# HRNR (Hornerin), Homo sapiens [Q86YZ3]

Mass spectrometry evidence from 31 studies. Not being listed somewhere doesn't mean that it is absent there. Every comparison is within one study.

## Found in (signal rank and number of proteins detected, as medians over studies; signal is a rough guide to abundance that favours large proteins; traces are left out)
- fingerprint skin: #5 of 57 (1 study)
- stratum corneum: #91 of 3500 (1 study)
- dental plaque (microbial community with Homo sapiens): #87 of 2500 (1 study)
- skin epidermis: #36 of 240 (1 study)
- exhaled breath condensate (Homo sapiens with Mycobacterium tuberculosis): #51 of 240 (1 study)
- buccal epithelial cells: #78 of 440 (1 study)
- exhaled breath condensate: #88 of 270 (1 study)
- dermal interstitial fluid: #230 of 900 (1 study)
- epidermis: #430 of 1800 (2 studies, 100 to 770)
- melanoma: #1200 of 6100 (2 studies, 370 to 2000)
- saliva (microbial community with Homo sapiens): #520 of 1100 (1 study)
- skin: #860 of 2300 (6 studies, 55 to 1800)
- ocular surface: #730 of 1600 (1 study)
- skin tumor: #2100 of 6500 (1 study)
- esophagus: #2200 of 5800 (3 studies, 450 to 3800)
- head and neck squamous cell carcinoma tumor: #2900 of 9200 (1 study)
- tonsil: #2200 of 5000 (1 study)
- HGEK-16 gingival keratinocytes (Homo sapiens with Aggregatibacter aphrophilus): #1800 of 3300 (1 study)
- keratinocytes: #2200 of 4000 (2 studies, 1800 to 2500)
- gingival crevicular fluid (Homo sapiens with microbial community): #1700 of 2500 (1 study)
- HaCaT cells: #4800 of 8400 (1 study)

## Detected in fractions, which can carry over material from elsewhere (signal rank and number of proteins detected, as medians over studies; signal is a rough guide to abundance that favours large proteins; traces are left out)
- skin, amyloid fibril extract: #18 of 1900 (1 study)
- salivary pellicle, 3-min pellicle: #50 of 440 (1 study)
- salivary pellicle, pellicle: #70 of 450 (1 study)
- keratinocytes, culture medium: #130 of 1200 (1 study)
- wastewater, soluble fraction (Homo sapiens with Sus scrofa with Gallus gallus with Bos taurus with Rattus norvegicus with Mus musculus): #150 of 620 (1 study)